# LHCA1 Chlorophyll a-b binding protein 6, chloroplastic, Arabidopsis thaliana

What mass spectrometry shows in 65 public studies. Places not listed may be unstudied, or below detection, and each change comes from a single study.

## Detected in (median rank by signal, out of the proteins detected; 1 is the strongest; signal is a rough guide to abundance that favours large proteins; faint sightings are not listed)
- whole plant	rank 84 of 4900 (3 studies, 21 to 3200)
- rosette	rank 95 of 2700 (4 studies, 20 to 430)
- leaf	rank 140 of 2500 (15 studies, middle half 81 to 400)
- seedling	rank 430 of 3800 (17 studies, middle half 340 to 800)
- leaf trichomes	rank 230 of 940 (1 study)
- seedling (Arabidopsis thaliana with Actinacidiphila bryophytorum)	rank 500 of 2400 (1 study)
- seedling (Arabidopsis thaliana with Actinacidiphila cocklensis)	rank 520 of 2400 (1 study)
- shoot	rank 850 of 4100 (6 studies, 79 to 3100)
- leaf epidermis (Arabidopsis thaliana with Fusarium graminearum)	rank 820 of 3600 (1 study)
- leaf epidermis	rank 870 of 3700 (1 study)

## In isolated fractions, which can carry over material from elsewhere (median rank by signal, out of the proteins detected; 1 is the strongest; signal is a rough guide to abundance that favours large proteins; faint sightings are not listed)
- shoot, thylakoids	rank 44 of 2600 (1 study)
- leaf, thylakoid BN-PAGE band 2	rank 19 of 440 (1 study)
- leaf, thylakoid BN-PAGE band 1	rank 21 of 460 (1 study)
- leaf, thylakoid membranes	rank 41 of 1100 (3 studies, 36 to 43)
- leaf, thylakoid BN-PAGE band 3	rank 28 of 380 (1 study)
- thylakoid, stroma lamellae	rank 54 of 410 (1 study)
- chloroplasts	rank 130 of 2000 (2 studies, 90 to 160)
- thylakoid, grana	rank 51 of 240 (1 study)
- leaf, membranes	rank 180 of 2000 (2 studies, 47 to 310)
- inflorescence, nuclei-enriched extract	rank 260 of 3200 (1 study)
- leaf, cell wall	rank 260 of 2300 (1 study)
- leaf nuclei, nuclear extract	rank 230 of 1600 (1 study)
- leaf, chloroplasts	rank 240 of 1400 (1 study)
- root, plasma membrane	rank 830 of 4800 (1 study)

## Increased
- 24 h white light vs 0 h (etiolated) [whole seedlings of Arabidopsis thaliana Col-0 grown 3 days in the dark]: 8× (n=3)
- 48 h white light vs 0 h (etiolated) [whole seedlings of Arabidopsis thaliana Col-0 grown 3 days in the dark]: 24× (n=3)
- 72 h white light vs 0 h (etiolated) [whole seedlings of Arabidopsis thaliana Col-0 grown 3 days in the dark]: 31× (n=3)
- 96 h white light vs 0 h (etiolated) [whole seedlings of Arabidopsis thaliana Col-0 grown 3 days in the dark]: 39× (n=3)
- light-grown vs dark-grown [Arabidopsis thaliana cell suspension cultures]: quantified only in light (n=4)

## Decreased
- ciaf1-1 mutant vs wild type Col-0 [leaves of mature rosette of Arabidopsis thaliana]: 1.4× (n=2)
- iron deficiency vs control [rosette leaves of hydroponically grown Arabidopsis thaliana Col-0 plants]: 2.2× (n=4)
- simultaneous copper and iron deficiency vs control [rosette leaves of hydroponically grown Arabidopsis thaliana Col-0 plants]: 2.3× (n=4)
- amiNAA10 knockdown vs wild type [leaves of Arabidopsis thaliana]: 1.7× (n=3)
- gun1-101 clpc1 double mutant (20 days) vs wild type (11 days) [seedlings of Arabidopsis thaliana Col-0]: 4.2× (n=3)
- bpg2 mutant with heterozygous uS10c deletion vs wild type [3-day-old Arabidopsis thaliana seedlings]: 4× (n=3)
- 150 mM NaCl for 2 days vs untreated, in Col-0 [seedlings of Arabidopsis thaliana Col-0]: 3× (n=3)
- chs5 mutant vs Col-0 wild type, both mock-inoculated [axenic Arabidopsis thaliana seedlings grown in vitro for 24 days]: 1.7× (n=3)
- rof1 rof2 double mutant vs wild type, both at 22 °C [rof1 rof2 double mutant Arabidopsis thaliana seedlings vs wild-type Arabidopsis thaliana seedlings]: 3.8× (n=3)
- lincomycin vs untreated, in Col-0 [6-day-old Arabidopsis thaliana Col-0 seedlings]: 190× (n=3)
- lincomycin vs untreated, in gun1-102 mutant [6-day-old Arabidopsis thaliana gun1-102 mutant seedlings]: 74× (n=3)
- var1-1 mutant vs wild type, under cold stress at 12 °C [whole Arabidopsis thaliana plants]: quantified only in WT cold (n=3)
- proUBQ10::sfGFP-MfnG (OMY-producing) vs wild type [shoots of 14-day-old Arabidopsis thaliana seedlings grown on MS Gelzan plates]: 2.1× (n=3)
- carbon starvation vs control with carbon [Arabidopsis thaliana Col-0 plants]: 2.9× (n=4)
- nitrogen starvation vs control with nitrogen [Arabidopsis thaliana Col-0 plants]: 2.6× (n=4)
- carbon starvation vs control with carbon, in atg5 knockout [Arabidopsis thaliana plants]: 4.6× (n=4)
- nitrogen starvation vs control with nitrogen, in atg5 knockout [Arabidopsis thaliana plants]: 2.6× (n=4); this study has 4 more such comparisons

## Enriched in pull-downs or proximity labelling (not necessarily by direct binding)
- EDS1-YFP pull-down vs TRB1-GFP pull-down [anti-GFP pull-downs from nuclei-enriched leaf fractions of Arabidopsis thaliana plants infiltrated with Pseudomonas syringae pv. tomato DC3000 avrRps4]: 2.7× (n=4)
- SWP73B-YFP pull-down vs YFP-only control [anti-GFP pull-downs from three-week-old Arabidopsis thaliana plants]: 2.4× (n=6)
- ERC1-TurboID pull-down vs TurboID alone [streptavidin pull-downs of biotinylated proteins from Arabidopsis thaliana seedlings expressing TurboID]: 2.2× (n=3)